**Mus musculus Fam187b, Protein FAM187B**

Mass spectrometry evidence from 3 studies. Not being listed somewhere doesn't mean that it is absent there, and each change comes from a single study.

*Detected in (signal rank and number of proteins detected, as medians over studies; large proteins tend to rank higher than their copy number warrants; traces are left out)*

- testis	rank 3300 of 8400 (1 study)
- round spermatids	rank 3500 of 6100 (2 studies, 3100 to 3900)

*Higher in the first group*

- sorted male germ cells from mouse testis | round spermatids vs late diplotene spermatocytes | quantified only in Round spermatids (n=3)